# CELE_Y49E10.21 (RAD50-interacting protein 1) in Caenorhabditis elegans [E1B6W2]

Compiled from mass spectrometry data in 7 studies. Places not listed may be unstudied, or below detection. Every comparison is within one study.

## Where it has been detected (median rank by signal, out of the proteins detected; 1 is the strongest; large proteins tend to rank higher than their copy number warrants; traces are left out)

young adult; no. 2300 of 5200 (2 studies, 2100 to 2500)
whole animal; no. 3400 of 6000 (1 study)
whole organism; no. 3500 of 5300 (1 study)

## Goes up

adult day 12 vs adult day 2, both control RNAi, in whole adult Caenorhabditis elegans worms fed E. coli HT115: 2× (n=5)

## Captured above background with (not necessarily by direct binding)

DAF-16::TurboID pull-down vs control line pull-down, wild-type background, in streptavidin pull-downs of biotinylated proteins from whole Caenorhabditis elegans animals: 80× (n=3)
DAF-16::TurboID pull-down in daf-2(e1370) vs control line pull-down, in streptavidin pull-downs of biotinylated proteins from whole Caenorhabditis elegans animals: 44× (n=3)
SUTU-7::TurboID pull-down vs rab-3 promoter TurboID control pull-down, in streptavidin pull-downs from whole-worm lysates of Caenorhabditis elegans: 48× (n=3)
UV-crosslinked vs non-crosslinked oligo(dT) capture, wild type, in oligo(dT) pull-downs from young adult wild-type Caenorhabditis elegans worms: quantified only in WT crosslinked (n=2)